Nphp4 – Nephrocystin-4, Mus musculus [P59240]

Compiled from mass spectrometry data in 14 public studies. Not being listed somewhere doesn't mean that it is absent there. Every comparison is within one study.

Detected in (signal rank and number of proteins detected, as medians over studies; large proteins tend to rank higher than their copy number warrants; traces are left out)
mini-oocytes — no. 2700 of 6000 (1 study)
embryonic fibroblasts — no. 3900 of 9000 (1 study)
neural retina — no. 4000 of 6200 (2 studies, 3600 to 4300)
striatum — no. 5100 of 8800 (1 study)
cortical neurons — no. 5300 of 8600 (1 study)
cerebral cortex — no. 5700 of 8600 (1 study)
MIN6 cells — no. 5600 of 8300 (1 study)
lung — no. 6300 of 9400 (2 studies, 5900 to 6700)
brain — no. 6600 of 9900 (1 study)

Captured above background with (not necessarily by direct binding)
anti-PRDM9 antibody IP vs rabbit serum mock IP — immunoprecipitates from nuclear extracts of mouse testis — quantified only in anti-PRDM9 IP (n=3)

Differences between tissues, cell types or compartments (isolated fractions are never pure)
outer nuclear layer vs photoreceptor segments, in control mice — Mus musculus — 2.6x lower (n=6)

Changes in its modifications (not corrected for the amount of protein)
S475 phosphorylation (P59240): high KCl (56 mM, 5 min) vs low KCl (5.6 mM, 5 min) — cultured hippocampal neurons from mouse embryos (DIV21) — 1.5x lower (n=4)